Uncharacterized protein PA5481 (PA5481), Pseudomonas aeruginosa [Q9HT89]

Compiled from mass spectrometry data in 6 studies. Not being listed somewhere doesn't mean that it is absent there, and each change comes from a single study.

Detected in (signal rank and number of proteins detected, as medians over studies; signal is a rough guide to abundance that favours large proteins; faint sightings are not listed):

cultured cells [no. 990 of 3300 (5 studies, 830 to 2000)]
cultured cells (Pseudomonas aeruginosa with Pseudomonas phage phiKZ) [no. 2000 of 3300 (1 study)]

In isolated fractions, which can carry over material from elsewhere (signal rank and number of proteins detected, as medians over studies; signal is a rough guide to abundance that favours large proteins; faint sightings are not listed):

cultured cells, cell surface [no. 260 of 930 (1 study)]

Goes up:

hydrogen peroxide (2 h) vs untreated 2 h control [Pseudomonas aeruginosa clinical isolate LESB58 grown in cation-adjusted Mueller-Hinton broth]: 5× (n=4)
10 µM D3 vs DMSO [Pseudomonas aeruginosa PAO1 cells]: 2.1× (n=4)

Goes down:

aztreonam (4 h) vs untreated 4 h control [Pseudomonas aeruginosa clinical isolate LESB58 grown in cation-adjusted Mueller-Hinton broth]: 9.2× (n=4)
carbenicillin (4 h) vs untreated 4 h control [Pseudomonas aeruginosa clinical isolate LESB58 grown in cation-adjusted Mueller-Hinton broth]: 2.4× (n=4)
piperacillin (4 h) vs untreated 4 h control [Pseudomonas aeruginosa clinical isolate LESB58 grown in cation-adjusted Mueller-Hinton broth]: 6.2× (n=4)